Compounds identified in dissolved organic matter of an intertidal stromatolite barrage pool near Port Elizabeth, South Africa

Water was sampled from a barrage pool among the Schoenmakerskop intertidal stromatolites near Port Elizabeth, South Africa, at flagged sites over two days in November 2018. Its dissolved organic matter was analysed by reversed-phase LC-MS/MS in positive mode, and compounds were named by matching fragmentation spectra to reference libraries. The pools are dammed by stromatolite rims and fed partly by seeping groundwater, which can carry inputs from land.

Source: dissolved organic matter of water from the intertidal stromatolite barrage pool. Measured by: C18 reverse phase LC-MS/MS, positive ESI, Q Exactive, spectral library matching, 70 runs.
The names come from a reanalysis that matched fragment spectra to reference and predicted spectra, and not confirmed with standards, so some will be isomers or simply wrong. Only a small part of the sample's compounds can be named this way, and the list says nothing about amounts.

| metabolite | runs found in |
| --- | --- |
| Dihydroactinidiolide | 70/70 |
| Gabapentin | 69/70 |
| Proguanil | 68/70 |
| 10,11-Dihydro-10,11-dihydroxycarbamazepine | 63/70 |
| Venlafaxine | 59/70 |
| Azacyclonol | 55/70 |
| Sulpiride | 49/70 |
| N-Desmethylvenlafaxine | 45/70 |
| Losartan carboxylic acid | 40/70 |
| Lumichrome | 38/70 |
| Threohydrobupropion | 37/70 |
| Fusaric acid | 27/70 |
| N6-Threonylcarbamoyladenosine | 23/70 |
| Dihydroaeruginoic acid | 22/70 |
| 5'-Deoxy-5'-(methylsulfinyl)adenosine | 19/70 |
| 4-Acetamidoantipyrine | 17/70 |
| N-Acetylhistidine | 10/70 |
| CAR 2:0 | 8/70 |
| Feruloyltyramine | 8/70 |
| Biopterin | 6/70 |
| Clopidogrel carboxylic acid | 6/70 |
| Glycyl-phenylalanine | 5/70 |
| Asparaginyl-phenylalanine | 4/70 |
| Coniferyl aldehyde | 4/70 |
| Gly-Tyr | 4/70 |
| Kynurenine | 4/70 |
| Sulfapyridine | 4/70 |

Many of the most frequently matched compounds are human drugs or their metabolites, such as gabapentin, venlafaxine and N-desmethylvenlafaxine, a carbamazepine diol, sulpiride and losartan carboxylic acid. Together these are widely used as tracers of treated or untreated wastewater, suggesting that sewage-affected groundwater or runoff reaches the pool. Microbial products also appear, including fusaric acid from fungi and dihydroaeruginoic acid, a Pseudomonas siderophore intermediate; all names are spectral library matches and not confirmed with standards.